PC 43:6

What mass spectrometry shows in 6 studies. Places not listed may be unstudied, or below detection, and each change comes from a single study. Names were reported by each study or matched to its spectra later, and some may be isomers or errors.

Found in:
- basal ganglia (Mus musculus) [2 studies]
- hypothalamus (Mus musculus) [2 studies]
- medulla (Mus musculus) [2 studies]
- midbrain (Mus musculus) [2 studies]
- pons (Mus musculus) [2 studies]
- thalamus (Mus musculus) [2 studies]
- skeletal muscle (Danio rerio) [1 study]
- prostate (Homo sapiens) [1 study]
- blood plasma (Homo sapiens) [1 study]
- testis (Mus musculus) [1 study]
- cerebral cortex (Mus musculus) [1 study]
- cerebellum (Mus musculus) [1 study]
- hippocampus (Mus musculus) [1 study]
- olfactory bulb (Mus musculus) [1 study]

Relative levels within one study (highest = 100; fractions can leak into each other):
- Mus musculus: midbrain 100, hypothalamus 95, medulla 86, pons 82, down to hippocampus 4

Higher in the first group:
- testis of 8-10 week old male C57BL/6J mice | Fads2 knockout vs wild type | 6.1x (n=3)